## Uncharacterized protein (E1BMX8), Bos taurus

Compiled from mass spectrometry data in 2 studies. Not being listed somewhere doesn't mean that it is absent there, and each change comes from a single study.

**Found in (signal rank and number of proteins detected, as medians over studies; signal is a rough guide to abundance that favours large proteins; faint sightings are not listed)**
- 8-12 cell embryo | #1100 of 1600 (1 study)
- MDBK cells | #1800 of 3100 (1 study)
- MDBK cells (Bos taurus with Caprine alphaherpesvirus 1) | #1800 of 3100 (1 study)